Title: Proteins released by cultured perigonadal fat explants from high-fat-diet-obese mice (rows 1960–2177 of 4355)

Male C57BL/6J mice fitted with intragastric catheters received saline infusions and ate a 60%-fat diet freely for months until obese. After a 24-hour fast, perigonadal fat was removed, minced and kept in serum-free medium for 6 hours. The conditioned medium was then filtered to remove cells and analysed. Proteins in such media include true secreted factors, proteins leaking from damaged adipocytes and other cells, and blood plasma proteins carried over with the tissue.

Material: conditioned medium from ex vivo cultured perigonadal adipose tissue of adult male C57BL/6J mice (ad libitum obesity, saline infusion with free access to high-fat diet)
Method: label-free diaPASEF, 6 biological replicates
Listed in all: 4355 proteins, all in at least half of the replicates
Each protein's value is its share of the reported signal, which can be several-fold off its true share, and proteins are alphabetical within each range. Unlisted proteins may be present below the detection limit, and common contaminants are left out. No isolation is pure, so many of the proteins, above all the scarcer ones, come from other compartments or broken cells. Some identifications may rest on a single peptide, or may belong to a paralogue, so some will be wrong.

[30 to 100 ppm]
gene	protein name	known location
Abat	4-aminobutyrate aminotransferase, mitochondrial	mitochondrion
Actg2	Actin, gamma-enteric smooth muscle	cytoplasm and cytoskeleton
Agpat2	1-acyl-sn-glycerol-3-phosphate acyltransferase beta	endoplasmic reticulum
Aif1	Allograft inflammatory factor 1	cytoplasm and cytoskeleton
Aldh1a3	Retinaldehyde dehydrogenase 3	cytoplasm
Amdhd2	N-acetylglucosamine-6-phosphate deacetylase	
Ampd3	AMP deaminase 3	
Ank1	Ankyrin-1	cytoplasm and cytoskeleton
Ank2	Ankyrin-2	cytoplasm and cytoskeleton
Apoc4	Apolipoprotein C-IV	secreted
Arl2	ADP-ribosylation factor-like protein 2	mitochondrion and cytoplasm
Armc1	Armadillo repeat-containing protein 1	cytoplasm and mitochondrion
Armc9	LisH domain-containing protein ARMC9	cytoplasm and cytoskeleton
Asph	Aspartyl/asparaginyl beta-hydroxylase	endoplasmic reticulum and sarcoplasmic reticulum membrane
Atad3a	ATPase family AAA domain-containing protein 3A	mitochondrion
Atp5f1e	ATP synthase F(1) complex subunit epsilon, mitochondrial	mitochondrion
Atp6v1h	V-type proton ATPase subunit H	cytoplasmic vesicle and clathrin-coated vesicle membrane
Bag6	Large proline-rich protein BAG6	cytoplasm and cytosol
Bloc1s1	Biogenesis of lysosome-related organelles complex 1 subunit 1	mitochondrion and cytoplasm
Brk1	Protein BRICK1	cytoplasm and cytoskeleton
Brox	BRO1 domain-containing protein BROX	nucleus
C1qtnf9	Complement C1q and tumor necrosis factor-related protein 9	secreted
Casp8	Caspase-8	cytoplasm and nucleus
Cbx1	Chromobox protein homolog 1	nucleus
Ccdc22	Coiled-coil domain-containing protein 22	endosome and cytoplasm
Ccdc93	Coiled-coil domain-containing protein 93	early endosome
Cda	Cytidine deaminase	
Cdk5rap3	CDK5 regulatory subunit-associated protein 3	endoplasmic reticulum and cytoplasm
Cdv3	Protein CDV3	cytoplasm
Celf2	CUGBP Elav-like family member 2	nucleus and cytoplasm
Chmp2a	Charged multivesicular body protein 2a	late endosome membrane and cytoplasm
Clip1	CAP-Gly domain-containing linker protein 1	cytoplasm and cytoskeleton
Cnn3	Calponin-3	
Coa3	Cytochrome c oxidase assembly factor 3 homolog, mitochondrial	mitochondrion
Commd5	COMM domain-containing protein 5	nucleus and cytoplasm
Commd8	COMM domain-containing protein 8	cytoplasm and nucleus
Copg2	Coatomer subunit gamma-2	cytoplasm and cytosol
Cstf3	Cleavage stimulation factor subunit 3	nucleus
Ctse	Cathepsin E	endosome
Cul5	Cullin-5	nucleus
Cutc	Copper homeostasis protein cutC homolog	cytoplasm and nucleus
Dbt	Lipoamide acyltransferase component of branched-chain alpha-keto acid dehydrogenase complex, mitochondrial	mitochondrion
Dcun1d1	DCN1-like protein 1	nucleus and cytoplasm
Ddx1	ATP-dependent RNA helicase DDX1	nucleus and cytoplasm
Ddx3x	ATP-dependent RNA helicase DDX3X	cell membrane and nucleus
Dguok	Deoxyguanosine kinase, mitochondrial	mitochondrion and cytoplasm
Dhfr	Dihydrofolate reductase	mitochondrion and cytoplasm
Dhrs1	Dehydrogenase/reductase SDR family member 1	endoplasmic reticulum
Dmtn	Dematin	cytoplasm and cytosol
Dpp7	Dipeptidyl peptidase 2	lysosome and cytoplasmic vesicle
Dr1	Protein Dr1	nucleus
Dtd2	D-aminoacyl-tRNA deacylase 2	cytoplasm
Eci3	Enoyl-CoA delta isomerase 3, peroxisomal	peroxisome
Eef1akmt1	EEF1A lysine methyltransferase 1	cytoplasm
Efl1	Elongation factor-like GTPase 1	
Efnb1	Ephrin-B1	cell membrane and membrane raft
Eif2b5	Translation initiation factor eIF2B subunit epsilon	cytoplasm and cytosol
Emilin1	EMILIN-1	secreted and extracellular space
Engase	Cytosolic endo-beta-N-acetylglucosaminidase	cytoplasm and cytosol
Eny2	Transcription and mRNA export factor ENY2	nucleus and nucleoplasm
Epb41l3	Band 4.1-like protein 3	cytoplasm and cytoskeleton
Epn2	Epsin-2	cytoplasm
Eps15	Epidermal growth factor receptor substrate 15	cytoplasm and cell membrane
Esam	Endothelial cell-selective adhesion molecule	cell junction and adherens junction
F10	Coagulation factor X	secreted
Fam114a1	Protein Noxp20	cytoplasm
Fbl	rRNA 2'-O-methyltransferase fibrillarin	nucleus and nucleolus
Fbln2	Fibulin-2	secreted and extracellular space
Fbp2	Fructose-1,6-bisphosphatase isozyme 2	cell junction and cytoplasm
Fbxo4	F-box only protein 4	cytoplasm
Fcgrt	IgG receptor FcRn large subunit p51	cell membrane and endosome membrane
Fgf1	Fibroblast growth factor 1	secreted and cytoplasm
Fkbp5	Peptidyl-prolyl cis-trans isomerase FKBP5	cytoplasm and nucleus
Fuca1	Tissue alpha-L-fucosidase	lysosome
Galk2	N-acetylgalactosamine kinase	
Gga1	ADP-ribosylation factor-binding protein GGA1	Golgi and endosome membrane
Ggh	Gamma-glutamyl hydrolase	secreted and extracellular space
Glb1	Beta-galactosidase	lysosome
Gmfg	Glia maturation factor gamma	
Gmppb	Mannose-1-phosphate guanylyltransferase catalytic subunit beta	cytoplasm
Gmpr2	GMP reductase 2	
Gp5	Platelet glycoprotein V	membrane
Gys1	Glycogen [starch] synthase, muscle	
Hdhd3	Haloacid dehalogenase-like hydrolase domain-containing protein 3	
Hexa	Beta-hexosaminidase subunit alpha	lysosome
Hikeshi	Protein Hikeshi	cytoplasm and cytosol
Hmgb2	High mobility group protein B2	nucleus and chromosome
Hp1bp3	Heterochromatin protein 1-binding protein 3	nucleus and chromosome
Hsbp1	Heat shock factor-binding protein 1	nucleus
Hspb8	Heat shock protein beta-8	cytoplasm and nucleus
Icam1	Intercellular adhesion molecule 1	membrane
Icoslg	ICOS ligand	cell membrane
Ifnar2	Interferon alpha/beta receptor 2	cell membrane and secreted
Ift25	Intraflagellar transport protein 25 homolog	cell projection and cilium
Igbp1	Immunoglobulin-binding protein 1	cytoplasm
Igfals	Insulin-like growth factor-binding protein complex acid labile subunit	secreted and extracellular space
Ighv1-61	Ig heavy chain V region 3	
Ighv3-6	Ig heavy chain V region 3-6	
Ilf2	Interleukin enhancer-binding factor 2	nucleus and nucleolus
Inhba	Inhibin beta A chain	secreted
Inpp1	Inositol polyphosphate 1-phosphatase	
Iscu	Iron-sulfur cluster assembly enzyme ISCU	mitochondrion
Itm2b	Integral membrane protein 2B	Golgi and cell membrane
Kank3	KN motif and ankyrin repeat domain-containing protein 3	
Khk	Ketohexokinase	
Lcn5	Epididymal-specific lipocalin-5	secreted
Lhpp	Phospholysine phosphohistidine inorganic pyrophosphate phosphatase	cytoplasm and nucleus
Lima1	LIM domain and actin-binding protein 1	cytoplasm and cell junction
Lsm12	Protein LSM12	cytoplasm
Ly6c1	Lymphocyte antigen 6C1	cell membrane
Lztfl1	Leucine zipper transcription factor-like protein 1	cytoplasm
Macf1	Microtubule-actin cross-linking factor 1, isoforms 1/2/3/4	cytoplasm and cytoskeleton
Map1a	Microtubule-associated protein 1A	cytoplasm and cytoskeleton
Map3k20	Mitogen-activated protein kinase kinase kinase 20	cytoplasm and nucleus
Mapre2	Microtubule-associated protein RP/EB family member 2	cytoplasm and cytoskeleton
Mars1	Methionine--tRNA ligase, cytoplasmic	cytoplasm and cytosol
Mccc1	Methylcrotonoyl-CoA carboxylase subunit alpha, mitochondrial	mitochondrion
Mfap5	Microfibrillar-associated protein 5	secreted and extracellular space
Mindy2	Ubiquitin carboxyl-terminal hydrolase MINDY-2	
Mmp19	Matrix metalloproteinase-19	cell membrane and secreted
Mpp7	MAGUK p55 subfamily member 7	membrane and lateral cell membrane
Mta2	Metastasis-associated protein MTA2	nucleus
Mtmr6	Phosphatidylinositol-3,5-bisphosphate 3-phosphatase MTMR6	cytoplasm and endoplasmic reticulum
Mxra8	Matrix remodeling-associated protein 8	cell membrane and cell junction
Myl1	Myosin light chain 1/3, skeletal muscle isoform	
Naaa	N-acylethanolamine-hydrolyzing acid amidase	lysosome and membrane
Nae1	NEDD8-activating enzyme E1 regulatory subunit	cell membrane
Nck1	SH2/SH3 adapter protein Nck1	cytoplasm and endoplasmic reticulum
Ndufb3	NADH dehydrogenase [ubiquinone] 1 beta subcomplex subunit 3	mitochondrion
Necap2	Adaptin ear-binding coat-associated protein 2	cytoplasmic vesicle and clathrin-coated vesicle membrane
Nherf2	Na(+)/H(+) exchange regulatory cofactor NHE-RF2	endomembrane system and nucleus
Nmi	N-myc-interactor	cytoplasm and nucleus
Nmt1	Glycylpeptide N-tetradecanoyltransferase 1	cytoplasm and cytosol
Nono	Non-POU domain-containing octamer-binding protein	nucleus and nucleolus
Nudt2	Bis(5'-nucleosyl)-tetraphosphatase [asymmetrical]	
Olfml3	Olfactomedin-like protein 3	secreted
P01671	Ig kappa chain V-III region PC 7175	
Pde3b	cGMP-inhibited 3',5'-cyclic phosphodiesterase 3B	membrane
Pecam1	Platelet endothelial cell adhesion molecule	cell membrane and membrane raft
Pef1	Peflin	cytoplasm and endoplasmic reticulum
Pfas	Phosphoribosylformylglycinamidine synthase	cytoplasm
Pfdn5	Prefoldin subunit 5	nucleus
Phyhd1	Phytanoyl-CoA dioxygenase domain-containing protein 1	
Plau	Urokinase-type plasminogen activator	secreted
Pld4	5'-3' exonuclease PLD4	endoplasmic reticulum and Golgi
Plvap	Plasmalemma vesicle-associated protein	cell membrane and membrane
Ppih	Peptidyl-prolyl cis-trans isomerase H	nucleus and cytoplasm
Ppp2r1b	Serine/threonine-protein phosphatase 2A 65 kDa regulatory subunit A beta isoform	
Ppt1	Palmitoyl-protein thioesterase 1	lysosome and secreted
Prkaa1	5'-AMP-activated protein kinase catalytic subunit alpha-1	cytoplasm and nucleus
Prorsd1	Prolyl-tRNA synthetase associated domain-containing protein 1	
Pros1	Vitamin K-dependent protein S	secreted
Psmc4	26S proteasome regulatory subunit 6B	cytoplasm and nucleus
Ptpn23	Tyrosine-protein phosphatase non-receptor type 23	nucleus and cytoplasm
Ptpn6	Tyrosine-protein phosphatase non-receptor type 6	cytoplasm and nucleus
Ptprm	Receptor-type tyrosine-protein phosphatase mu	cell membrane
Pycard	Apoptosis-associated speck-like protein containing a CARD	cytoplasm and inflammasome
Pygm	Glycogen phosphorylase, muscle form	
Rab3d	Ras-related protein Rab-3D	cell membrane
Rab4b	Ras-related protein Rab-4B	cell membrane and early endosome membrane
Rabgap1l	Rab GTPase-activating protein 1-like	early endosome and Golgi
Rabggta	Geranylgeranyl transferase type-2 subunit alpha	
Rbbp7	Histone-binding protein RBBP7	nucleus
Rbm14	RNA-binding protein 14	nucleus and nucleolus
Rbp7	Retinoid-binding protein 7	cytoplasm
Rcc1	Regulator of chromosome condensation	nucleus and chromosome
Rmdn3	Regulator of microtubule dynamics protein 3	mitochondrion and cytoplasm
Rock1	Rho-associated protein kinase 1	cytoplasm and cytoskeleton
Rpl18a	Large ribosomal subunit protein eL20	cytoplasm
Rps15	Small ribosomal subunit protein uS19	cytoplasm
Rps27	Small ribosomal subunit protein eS27	cytoplasm and nucleus
Rps29	Small ribosomal subunit protein uS14	cytoplasm and cytosol
Rragc	Ras-related GTP-binding protein C	cytoplasm and nucleus
Rtn4rl2	Reticulon-4 receptor-like 2	cell membrane and membrane raft
Rwdd4	RWD domain-containing protein 4	
Sacm1l	Phosphatidylinositol-3-phosphatase SAC1	endoplasmic reticulum and Golgi
Scd1	Acyl-CoA desaturase 1	endoplasmic reticulum and microsome membrane
Sec13	Protein SEC13 homolog	cytoplasmic vesicle and copii-coated vesicle membrane
Serpine2	Glia-derived nexin	secreted and extracellular space
Sfn	14-3-3 protein sigma	cytoplasm and nucleus
Sirt2	NAD-dependent protein deacetylase sirtuin-2	nucleus and cytoplasm
Sirt5	NAD-dependent protein deacylase sirtuin-5, mitochondrial	mitochondrion and cytoplasm
Slk	STE20-like serine/threonine-protein kinase	cytoplasm
Smu1	WD40 repeat-containing protein SMU1	cytoplasm and nucleus
Smyd5	Protein-lysine N-trimethyltransferase SMYD5	cytoplasm
Snrpd1	Small nuclear ribonucleoprotein Sm D1	cytoplasm and cytosol
Snu13	NHP2-like protein 1	nucleus and nucleolus
Snx9	Sorting nexin-9	cytoplasmic vesicle membrane and cell membrane
Sqstm1	Sequestosome-1	cytoplasmic vesicle and autophagosome
Srgn	Serglycin	cytoplasmic granule and cytolytic granule
Srsf5	Serine/arginine-rich splicing factor 5	nucleus
Stambp	STAM-binding protein	nucleus and membrane
Stard5	StAR-related lipid transfer protein 5	
Stat1	Signal transducer and activator of transcription 1	cytoplasm and nucleus
Stc1	Stanniocalcin-1	secreted
Steap4	Metalloreductase STEAP4	cell membrane and Golgi
Stub1	E3 ubiquitin-protein ligase CHIP	cytoplasm and nucleus
Sub1	Activated RNA polymerase II transcriptional coactivator p15	nucleus
Tacc1	Transforming acidic coiled-coil-containing protein 1	cytoplasm and nucleus
Tbc1d13	TBC1 domain family member 13	membrane and cytoplasm
Tbcc	Tubulin-specific chaperone C	cytoplasm
Thbd	Thrombomodulin	membrane
Themis2	Protein THEMIS2	nucleus and cytoplasm
Timm9	Mitochondrial import inner membrane translocase subunit Tim9	mitochondrion
Tmlhe	Trimethyllysine dioxygenase, mitochondrial	mitochondrion
Tns2	Tensin-2	cell junction and focal adhesion
Tns3	Tensin-3	cell junction and focal adhesion
Tsc22d1	TSC22 domain family protein 1	cytoplasm and nucleus
Tsc22d3	TSC22 domain family protein 3	cytoplasm and nucleus
Ttll12	Tubulin--tyrosine ligase-like protein 12	cytoplasm and midbody
Txnl4a	Thioredoxin-like protein 4A	nucleus
Txnrd2	Thioredoxin reductase 2, mitochondrial	mitochondrion
Uba5	Ubiquitin-like modifier-activating enzyme 5	cytoplasm and nucleus
Ubl3	Ubiquitin-like protein 3	cell membrane
Ubqln1	Ubiquilin-1	nucleus and cytoplasm
Ubxn4	UBX domain-containing protein 4	endoplasmic reticulum and nucleus
Vasp	Vasodilator-stimulated phosphoprotein	cytoplasm and cytoskeleton
Vwa2	von Willebrand factor A domain-containing protein 2	secreted